## PG 16:0_22:5

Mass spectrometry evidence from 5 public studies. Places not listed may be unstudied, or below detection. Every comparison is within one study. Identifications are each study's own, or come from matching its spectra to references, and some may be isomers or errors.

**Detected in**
  kidney (Mus musculus) [1 study]
  skeletal muscle (Mus musculus) [1 study]
  lung airways (Mus musculus) [1 study]
  lung (Mus musculus) [1 study]
  lung (Mus musculus with Mycobacterium tuberculosis) [1 study]
  cultured cells (Mycoplasma mycoides) [1 study]

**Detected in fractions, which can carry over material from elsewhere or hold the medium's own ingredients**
  heart, mitochondria (Mus musculus) [1 study]